# Protein FAM76B (fam76b), Danio rerio

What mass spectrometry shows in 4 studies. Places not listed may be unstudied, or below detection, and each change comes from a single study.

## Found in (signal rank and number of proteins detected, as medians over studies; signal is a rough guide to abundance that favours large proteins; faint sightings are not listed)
* retina; #660 of 1300 (1 study)
* embryo; #2700 of 5700 (2 studies, 1900 to 3500)
* PAC2 cells; #4300 of 6400 (1 study)

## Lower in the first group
* zebrafish PAC2 embryonic cell line cultured cells; day 28 (late stationary phase) vs day 4 (early exponential phase): 2.4-fold (n=3)
* zebrafish PAC2 embryonic cell line cultured cells; day 18 (early stationary phase) vs day 7 (mid-exponential phase): 1.6-fold (n=3)